Title: B4DPP8 – cDNA FLJ53075, highly similar to Kininogen-1 in Homo sapiens

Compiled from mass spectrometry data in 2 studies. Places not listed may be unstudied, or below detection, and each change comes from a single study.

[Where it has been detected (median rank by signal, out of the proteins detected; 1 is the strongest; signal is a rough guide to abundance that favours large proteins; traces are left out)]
gingival fibroblasts (Homo sapiens with Human alphaherpesvirus 1) [#2100 of 5200 (1 study)]

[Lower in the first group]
triple-negative breast tumor vs matched adjacent non-tumor tissue, in surgically resected breast tissue from patients with triple-negative breast cancer: 3.9-fold (n=9)
HSV-1 infection 36 h vs 0 h, in human gingival fibroblasts cultured in vitro: 2.2-fold (n=3)
HSV-1 infection 48 h vs 0 h, in human gingival fibroblasts cultured in vitro: 1.5-fold (n=3)
HSV-1 infection 72 h vs 0 h, in human gingival fibroblasts cultured in vitro: 2.2-fold (n=3)